## Pld4 – Phospholipase D family, member 4, Rattus norvegicus [G3V904]

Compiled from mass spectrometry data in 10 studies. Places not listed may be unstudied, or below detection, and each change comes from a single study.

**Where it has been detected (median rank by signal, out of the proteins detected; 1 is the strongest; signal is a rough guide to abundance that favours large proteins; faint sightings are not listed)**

- thymus | rank 1100 of 3800 (1 study)
- oligodendrocyte precursor cells | rank 2000 of 3400 (1 study)
- submandibular gland | rank 2800 of 4700 (1 study)
- kidney | rank 3700 of 7600 (2 studies, 3400 to 4000)
- spinal cord | rank 3900 of 6900 (2 studies, 3800 to 4100)

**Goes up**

- NHE6 knockout vs wild type [hippocampus of young (1.5-month-old) male rats]: 1.7-fold (n=7)
- NHE6 knockout vs wild type [hippocampus of 8.5-month-old male rats]: 2.4-fold (n=7)
- 3 h after oleic acid vs before treatment [lung tissue of rats]: 1.5-fold (n=3)
- cryoapplication spinal cord injury site vs intact (15 h) [spinal cord of adult Sprague-Dawley rats]: 2.2-fold (n=2)

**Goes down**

- angiotumoroid (tumor cells plus microvascular fragments) vs microvascular fragment spheroid [angiotumoroids of primary rat breast tumor cells co-cultured with adipose-derived microvascular fragments in low-attachment culture vs spheroids of rat adipose-derived microvascular fragments grown in low-attachment culture]: 3.6-fold (n=4)